PF3D7_0818700 DNA helicase, putative, Plasmodium falciparum [C0H4V8]

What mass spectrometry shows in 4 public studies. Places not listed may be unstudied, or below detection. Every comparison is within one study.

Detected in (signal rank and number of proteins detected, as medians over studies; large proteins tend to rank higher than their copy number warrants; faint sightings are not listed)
stage V gametocytes | #820 of 2300 (1 study)
cultured cells | #1700 of 3800 (2 studies)
asexual blood stage (Plasmodium falciparum with Homo sapiens) | #2300 of 5900 (1 study)
gametocytes | #2500 of 4300 (1 study)

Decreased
Plasmodium falciparum parasites in cultured human red blood cells, whole cell lysate | GID1 knockout vs wild type | 2.1× (n=5)
Plasmodium falciparum parasites in cultured human red blood cells, whole cell lysate | GID2 knockout vs wild type | 2.5× (n=5)
Plasmodium falciparum IGP2 gametocytes in cultured human red blood cells | DPL deletion vs wild type, day 12 | 3.8× (n=4)